**U2AF2 – Splicing factor U2AF subunit in Bos taurus**

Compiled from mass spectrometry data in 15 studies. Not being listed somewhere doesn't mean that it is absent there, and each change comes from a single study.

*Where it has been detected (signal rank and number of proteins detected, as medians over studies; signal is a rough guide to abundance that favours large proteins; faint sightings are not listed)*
MDBK cells [no. 320 of 3100 (1 study)]
MDBK cells (Bos taurus with Caprine alphaherpesvirus 1) [no. 360 of 3100 (1 study)]
myoblasts [no. 510 of 4800 (1 study)]
granulosa cells [no. 570 of 4100 (1 study)]
submandibular gland [no. 580 of 3100 (1 study)]
anterior pituitary [no. 750 of 3800 (1 study)]
testis [no. 850 of 4400 (1 study)]
blastocyst [no. 680 of 2200 (2 studies, 490 to 860)]
rumen epithelium [no. 1100 of 3000 (1 study)]
cumulus cells [no. 1100 of 2100 (1 study)]
endometrial epithelial cells [no. 1000 of 1700 (1 study)]
embryo [no. 1100 of 1700 (1 study)]
4-6 cell embryo [no. 1100 of 1600 (1 study)]
kidney [no. 2100 of 5200 (1 study)]
arcuate nucleus [no. 2000 of 4300 (1 study)]

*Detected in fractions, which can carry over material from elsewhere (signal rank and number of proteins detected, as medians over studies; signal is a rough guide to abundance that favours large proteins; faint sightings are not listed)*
endometrium, decellularized extracellular matrix [no. 560 of 1900 (1 study)]

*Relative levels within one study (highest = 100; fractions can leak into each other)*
endometrium decellularized extracellular matrix 100, ovarian cortex decellularized extracellular matrix 71, ovarian medulla decellularized extracellular matrix 66, oviduct decellularized extracellular matrix 46

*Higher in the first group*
blastocyst vs 8-12 cell stage [pools of 4 in vivo-developed embryos from Holstein donor cows]: 11x (n=4)

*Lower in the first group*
conventional differentiation medium vs undifferentiated myoblasts in myoblast medium [primary bovine myoblast lines derived from skeletal muscle and expanded in culture]: 1.6x (n=2)

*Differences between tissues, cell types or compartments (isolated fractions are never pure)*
endometrium vs oviduct [Bos taurus decellularized extracellular matrix]: 2.2x higher (n=10)